## Protein abundance in human MDA-MB-231BR breast cancer cells grown in DMEM [1-399 of 1996]

MDA-MB-231BR is a brain-seeking subline of the triple-negative breast cancer line MDA-MB-231. Here the cells were grown in DMEM, a standard commercial medium rich in glucose and glutamine, and whole-cell lysates were digested and analysed by label-free LC-MS/MS. The comparison point for this culture is Plasmax, a medium designed to match the nutrient and metabolite levels of human plasma.

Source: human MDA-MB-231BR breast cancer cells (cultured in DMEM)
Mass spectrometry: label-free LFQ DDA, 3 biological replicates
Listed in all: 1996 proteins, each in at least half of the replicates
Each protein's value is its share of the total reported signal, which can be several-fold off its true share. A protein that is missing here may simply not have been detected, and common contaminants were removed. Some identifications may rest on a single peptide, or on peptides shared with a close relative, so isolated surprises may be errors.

1. PTMA	3.8%
2. CALM3	2.3%
3. TXN	2.3%
4. ACTG1	2.1%
5. VIM	1.9%
6. TMSB10	1.4%
7. NPM1	1.4%
8. HNRNPA2B1	1.2%
9. MYL6	1.1%
10. CALR	1%
11. HNRNPD	0.96%
12. TMSB4X	0.92%
13. HSPA8	0.86%
14. HIST3H2BB	0.85%
15. RPLP2	0.84%
16. SET	0.81%
17. RPS27A	0.81%
18. NCL	0.74%
19. HSP90AB1	0.72%
20. FUS	0.69%
21. PPIA	0.68%
22. TPM4	0.61%
23. TUBA1B	0.58%
24. EEF1B2	0.57%
25. NAP1L1	0.57%
26. H2AFV	0.56%
27. HMGB2	0.55%
28. PRKCSH	0.5%
29. YWHAB	0.5%
30. HSP90AA1	0.5%
31. TUBB4B	0.49%
32. HSP90B1	0.47%
33. CANX	0.45%
34. HSPD1	0.45%
35. HMGA1	0.44%
36. ANXA2	0.44%
37. CSE1L	0.44%
38. HIST1H1E	0.44%
39. HIST1H1C	0.43%
40. ENO1	0.42%
41. EEF1D	0.42%
42. P4HB	0.41%
43. MT2A	0.41%
44. HIST1H2AJ	0.4%
45. HSPA5	0.4%
46. ERH	0.4%
47. HMGB1	0.38%
48. LGALS1	0.38%
49. TUBB	0.37%
50. PRDX1	0.37%
51. YWHAE	0.36%
52. HNRNPK	0.36%
53. PEBP1	0.36%
54. ACTN4	0.36%
55. YBX1	0.35%
56. CFL1	0.34%
57. C1QBP	0.34%
58. STMN1	0.34%
59. RPLP1	0.34%
60. YWHAZ	0.33%
61. ANXA1	0.33%
62. SRSF1	0.33%
63. CDV3	0.32%
64. HDGF	0.31%
65. MAPK1IP1L	0.29%
66. CNBP	0.28%
67. HIST1H4A	0.28%
68. HIST1H2BL	0.28%
69. PCBP1	0.27%
70. CBX3	0.25%
71. ANXA5	0.25%
72. SERBP1	0.25%
73. TPI1	0.25%
74. SUMO4	0.25%
75. TMPO	0.25%
76. PRDX3	0.24%
77. RCN1	0.24%
78. HNRNPA1	0.24%
79. YWHAQ	0.23%
80. TPM3	0.23%
81. GAPDH	0.22%
82. ANP32A	0.22%
83. CKAP4	0.22%
84. PTGES3	0.22%
85. MARCKS	0.21%
86. PDIA6	0.21%
87. NME2	0.21%
88. SRSF5	0.21%
89. ALDOA	0.21%
90. TBCA	0.21%
91. CALU	0.2%
92. RBBP4	0.2%
93. SKP1	0.2%
94. HSPE1	0.19%
95. MIA3	0.19%
96. HSPA9	0.18%
97. CD44	0.18%
98. PKM	0.18%
99. SRSF7	0.18%
100. LCP1	0.18%
101. KHSRP	0.18%
102. PHB	0.17%
103. EIF4H	0.17%
104. LDHB	0.17%
105. SRSF2	0.17%
106. PGK1	0.17%
107. RTN4	0.17%
108. HNRNPDL	0.17%
109. RBMX	0.16%
110. PFN1	0.16%
111. BASP1	0.16%
112. LASP1	0.16%
113. HNRNPH1	0.16%
114. ATP5B	0.16%
115. CDC37	0.16%
116. RPL23A	0.16%
117. EIF5A	0.15%
118. PGAM1	0.15%
119. PRDX6	0.15%
120. TPD52L2	0.15%
121. ADI1	0.15%
122. LMNA	0.15%
123. ACTN1	0.15%
124. HLA-C	0.14%
125. PSAP	0.14%
126. MYH9	0.14%
127. SAFB	0.14%
128. CLIC1	0.14%
129. NUCKS1	0.14%
130. ERP29	0.14%
131. EPM2AIP1	0.14%
132. FLNA	0.14%
133. HMGB3	0.14%
134. TXNDC5	0.14%
135. EEF1A1P5	0.14%
136. ALDOC	0.14%
137. STIP1	0.13%
138. AHNAK	0.13%
139. GRN	0.13%
140. PPA1	0.13%
141. RPS19	0.13%
142. DBN1	0.13%
143. YBX3	0.13%
144. RANBP1	0.13%
145. SPTAN1	0.13%
146. ITGB1	0.13%
147. PAFAH1B2	0.13%
148. MIF	0.13%
149. HNRNPM	0.12%
150. PCNA	0.12%
151. FAU	0.12%
152. HNRNPU	0.12%
153. HN1	0.12%
154. ARHGDIA	0.12%
155. RPL31	0.12%
156. FKBP1A	0.12%
157. RPS28	0.11%
158. PABPC1	0.11%
159. PSMA5	0.11%
160. PDIA3	0.11%
161. TUBA1A	0.11%
162. DBI	0.11%
163. CROCC	0.11%
164. PLEC	0.11%
165. YWHAG	0.1%
166. PKP1	0.1%
167. MAP4	0.1%
168. ANXA3	0.1%
169. PARK7	0.099%
170. EZR	0.098%
171. HSPA1B	0.098%
172. UCHL3	0.098%
173. NHP2L1	0.096%
174. RPL39P5	0.096%
175. PRPF6	0.095%
176. MAPRE1	0.095%
177. CSTB	0.094%
178. RPS5	0.094%
179. SOD1	0.094%
180. ANP32E	0.093%
181. NUDC	0.093%
182. PLS3	0.092%
183. MDH1	0.092%
184. MCFD2	0.091%
185. FABP5	0.09%
186. EPHB3	0.089%
187. EIF6	0.089%
188. SUB1	0.088%
189. PLIN3	0.088%
190. VCL	0.087%
191. RPSA	0.087%
192. SYNCRIP	0.087%
193. CAPG	0.087%
194. NSFL1C	0.086%
195. EEF1G	0.085%
196. NASP	0.084%
197. S100A11	0.083%
198. ALYREF	0.082%
199. RPLP0	0.082%
200. EDF1	0.081%
201. SARNP	0.081%
202. ST13	0.081%
203. FAM98B	0.081%
204. RNH1	0.081%
205. MSN	0.079%
206. ANP32B	0.079%
207. HSP90AB4P	0.079%
208. LMNB1	0.079%
209. UBE2V1	0.079%
210. SH3BGRL	0.079%
211. SRSF3	0.078%
212. GSTO1	0.078%
213. RPL22	0.077%
214. COTL1	0.077%
215. PCBP2	0.077%
216. DEK	0.077%
217. PDAP1	0.077%
218. DLST	0.076%
219. RPS20	0.076%
220. GSTP1	0.075%
221. SUMO1	0.074%
222. COX5B	0.073%
223. IPO5	0.073%
224. RRBP1	0.072%
225. RCN2	0.072%
226. PDCD5	0.072%
227. SMNDC1	0.071%
228. CSRP1	0.071%
229. RAD23A	0.071%
230. CYB5B	0.07%
231. KPNB1	0.07%
232. CLTA	0.07%
233. LGALS3	0.07%
234. MAP1B	0.069%
235. PFDN4	0.069%
236. CHCHD4	0.069%
237. TPT1	0.068%
238. TCEB1	0.068%
239. EIF2S2	0.068%
240. COA4	0.067%
241. MARCKSL1	0.067%
242. SRSF9	0.067%
243. HNRNPC	0.067%
244. SYNE1	0.066%
245. CYB5A	0.066%
246. LSM3	0.066%
247. VCP	0.066%
248. MT-CO2	0.065%
249. GMFB	0.065%
250. ICAM1	0.064%
251. SH3BGRL3	0.064%
252. CTTN	0.064%
253. HSPA4	0.064%
254. GLO1	0.064%
255. PAFAH1B3	0.064%
256. MTHFD1	0.063%
257. MEA1	0.063%
258. ATP5J	0.062%
259. TXNDC12	0.062%
260. TXNDC17	0.062%
261. CAPRIN1	0.062%
262. G3BP1	0.062%
263. ATP5A1	0.062%
264. GCSH	0.062%
265. NAMPT	0.062%
266. SMAP	0.062%
267. TRIM28	0.061%
268. TUBB8	0.061%
269. FKBP3	0.061%
270. RPS25	0.061%
271. SF3B4	0.061%
272. ANXA6	0.06%
273. MRPL12	0.06%
274. EWSR1	0.06%
275. PBDC1	0.06%
276. SNRPA	0.059%
277. DSTN	0.059%
278. BTF3	0.058%
279. RBM8A	0.058%
280. LAMP2	0.058%
281. RAB29	0.058%
282. PAWR	0.058%
283. HNRNPF	0.057%
284. CAST	0.057%
285. DDAH1	0.057%
286. EIF3G	0.057%
287. KTN1	0.056%
288. HNRNPH3	0.056%
289. KRT18	0.056%
290. SLC3A2	0.056%
291. PABPN1	0.056%
292. SF3B2	0.056%
293. CCDC86	0.056%
294. HNRNPAB	0.056%
295. CIRBP	0.055%
296. SLC9A3R1	0.054%
297. CLNS1A	0.054%
298. GLOD4	0.054%
299. RPL12	0.054%
300. PSME1	0.054%
301. PRDX2	0.054%
302. ASPH	0.054%
303. DUT	0.054%
304. PGLS	0.053%
305. CTSA	0.053%
306. SPTBN1	0.052%
307. HLA-B	0.052%
308. NUDT5	0.052%
309. PPP1R14B	0.052%
310. COX17	0.052%
311. CLIC4	0.052%
312. TUBA1C	0.051%
313. RAN	0.051%
314. HYOU1	0.051%
315. MT1X	0.05%
316. RPL11	0.05%
317. MDH2	0.05%
318. GLUD1	0.05%
319. MYL12A	0.05%
320. ARHGDIB	0.05%
321. NACA	0.05%
322. PAK2	0.049%
323. THRAP3	0.049%
324. HPCAL1	0.049%
325. LDHA	0.049%
326. TPM2	0.049%
327. PPIB	0.049%
328. CAPN2	0.049%
329. FLNC	0.049%
330. ERO1L	0.048%
331. PRDX5	0.048%
332. EIF3A	0.047%
333. CCT8	0.047%
334. NT5E	0.047%
335. LSM5	0.047%
336. RPS10	0.047%
337. CCT3	0.047%
338. FLNB	0.047%
339. PFDN2	0.047%
340. RAB11B	0.046%
341. RHOC	0.046%
342. HDGFRP2	0.046%
343. UBQLN1	0.046%
344. HSPH1	0.046%
345. KARS	0.046%
346. ALCAM	0.046%
347. PTRF	0.046%
348. CALD1	0.046%
349. EIF1	0.046%
350. HN1L	0.045%
351. ELAVL1	0.045%
352. PROCR	0.045%
353. ATP1A1	0.045%
354. VDAC1	0.045%
355. SSB	0.045%
356. NME1	0.045%
357. CAV1	0.044%
358. ILF3	0.044%
359. SFN	0.044%
360. COX6B1	0.044%
361. TIMM8A	0.044%
362. IMPDH2	0.044%
363. MCAM	0.044%
364. PSMD2	0.044%
365. PNN	0.044%
366. DNAJB1	0.044%
367. OCIAD2	0.043%
368. EIF4G1	0.043%
369. ARPC5	0.043%
370. IMMT	0.043%
371. EIF3J	0.043%
372. ACSS2	0.043%
373. TOP1	0.042%
374. RPL17	0.042%
375. RCN3	0.042%
376. ATP2A2	0.042%
377. ZPR1	0.042%
378. TRIP10	0.042%
379. DPY30	0.042%
380. GRWD1	0.041%
381. HNRNPL	0.041%
382. SRSF6	0.041%
383. HNRNPA3	0.041%
384. CBX1	0.041%
385. CCT2	0.041%
386. BID	0.041%
387. PDLIM1	0.04%
388. DNAJA1	0.04%
389. CHCHD2	0.04%
390. RANGAP1	0.04%
391. EIF3F	0.04%
392. EIF4A1	0.04%
393. PPP1R12A	0.039%
394. LRPPRC	0.039%
395. SNRPC	0.039%
396. CD97	0.039%
397. PPM1G	0.039%
398. GLRX3	0.038%
399. PKIG	0.038%

Much of the top of the list is made up of chromatin and nuclear proteins: histones, HMGB1, HMGB2, HMGA1, nucleophosmin and hnRNPs. Cytoskeletal proteins such as vimentin, actin and tubulins are also prominent, as are ER and cytosolic chaperones (calreticulin, BiP, endoplasmin, HSP90, HSPA8). Metallothionein-2 and galectin-1 also rank high.